Title: CELE_D1086.10 DUF281 domain-containing protein in Caenorhabditis elegans

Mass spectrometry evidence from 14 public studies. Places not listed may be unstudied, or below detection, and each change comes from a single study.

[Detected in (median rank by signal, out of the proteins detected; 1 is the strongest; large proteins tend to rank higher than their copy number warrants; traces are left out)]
  adult worm; no. 200 of 2100 (1 study)
  whole body; no. 650 of 5100 (3 studies, 200 to 660)
  whole organism; no. 730 of 4100 (6 studies, 180 to 2700)
  young adult; no. 1200 of 4900 (1 study)
  whole animal; no. 1300 of 4700 (2 studies, 650 to 2000)

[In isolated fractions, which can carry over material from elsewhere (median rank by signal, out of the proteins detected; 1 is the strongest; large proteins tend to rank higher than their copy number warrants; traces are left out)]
  whole-animal lysate, soluble fraction; no. 630 of 4000 (1 study)

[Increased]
  whole adult C. elegans worms; daf-2(e1370) vs wild type, both at day 15 of adulthood: 2.8-fold (n=4)

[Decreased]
  single whole aged Caenorhabditis elegans worms; mobility class C vs mobility class A: 2.8-fold (n=10)
  single whole aged Caenorhabditis elegans worms; mobility class C vs mobility class B: 3.1-fold (n=10)